Title: Proteins in cerebrospinal fluid of adults with pneumococcal meningitis (human)

Cerebrospinal fluid was taken by lumbar puncture on hospital admission, before antibiotics, from adults in Malawi with confirmed Streptococcus pneumoniae meningitis, most of them also infected with HIV. Survivors and non-survivors are combined here. In bacterial meningitis the blood–brain barrier becomes leaky and neutrophils flood into the fluid, so its protein content differs greatly from normal CSF. Only human proteins are listed, not those of the bacterium.

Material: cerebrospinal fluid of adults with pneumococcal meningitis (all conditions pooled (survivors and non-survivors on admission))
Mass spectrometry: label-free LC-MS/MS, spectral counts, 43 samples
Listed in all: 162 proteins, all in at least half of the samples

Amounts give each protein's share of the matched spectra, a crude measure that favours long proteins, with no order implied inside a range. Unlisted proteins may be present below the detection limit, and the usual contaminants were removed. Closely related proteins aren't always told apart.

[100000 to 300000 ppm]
ALB.

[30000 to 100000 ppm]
A2M; C3; HP; Immunoglobulin gamma-1 heavy chain (P0DOX5); Immunoglobulin kappa light chain (P0DOX7); SERPINA1; TF.

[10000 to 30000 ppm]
APOA1; C4B; CFB; CFH; CP; FGB; FGG; GC; HPX; IGHM; LTF; ORM1.
Immunoglobulin lambda-1 light chain (P0DOX8).

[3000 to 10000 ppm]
A1BG; ACTB; AGT; AHSG; APOA2; APOB; APOD; APOH; ELANE; FGA; GSN; HBB; HRG; IGHA1; IGHG2; IGHG3; IGLC2; ITIH4.
KNG1; LRG1; LYZ; MMP9; MPO; ORM2; Immunoglobulin alpha-2 heavy chain (P0DOX2); PLG; S100A8; S100A9; SAA1; SERPINA3; SERPINC1; SERPING1.

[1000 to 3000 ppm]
AFM; AMBP; APOE; AZGP1; AZU1; B2M; C4BPA; C5; C9.
CAMP; CLU; CRP; CST3; CTSG; DEFA1; F2; FN1; H2BC5.
H4C1; HBA1; IGHG4; IGHV3-15; IGHV5-51; IGKV3-20; IGKV4-1; IGLV3-19; IGLV3-25.
ITIH1; ITIH2; JCHAIN; LCN2; LCP1; MMP8; PFN1; PRTN3; PTGDS.
SERPIND1; SERPINF1; SERPINF2; TIMP1; TKT; TMSB4X; TTR; VIM; VTN.

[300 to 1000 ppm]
ACTN1; ALDOA; APOA4; ARHGDIB; BASP1; C1QB; C2; C6; C7; CD14.
CD5L; CFI; CHI3L1; CORO1A; ENO1; GAPDH; GPI; H2AC4; H3C1; HPR.
HSPA1A; IGHV1-2; IGHV1-69; IGHV3-30-5; IGHV3-43D; IGHV3-49; IGHV3-7; IGHV3-74; IGHV4-34; IGHV6-1.
IGKV1-33; IGKV1-6; IGKV2D-29; IGKV3-11; IGKV3-7; IGLV3-21; IGLV8-61; LBP; LDHA; MSN.
NPC2; Immunoglobulin delta heavy chain (P0DOX3); Immunoglobulin epsilon heavy chain (P0DOX4); PGLYRP1; PON1; PPIA; RBP4; S100A12; S100A6; SAA2.
SAA4; SERPINA6; SERPINA7; TALDO1; TPI1; UBA52.

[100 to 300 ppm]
C1QC; CAT; FBLN1; GSTP1; IGHV5-10-1; IGKV1-27; IGKV3D-15; IGLV1-44.

Values are each protein's share of all spectra counted, not absolute concentrations. Plasma proteins dominate the top of the list: albumin, immunoglobulins, complement, transferrin, fibrinogen chains and haptoglobin. This pattern fits a leaky blood–brain barrier, though blood from the puncture itself could add some of the same proteins, hemoglobin among them. Neutrophil products such as lactotransferrin, S100A8/A9, myeloperoxidase, neutrophil elastase and MMP9 rank well up, which reflects the neutrophil-rich inflammation of bacterial meningitis.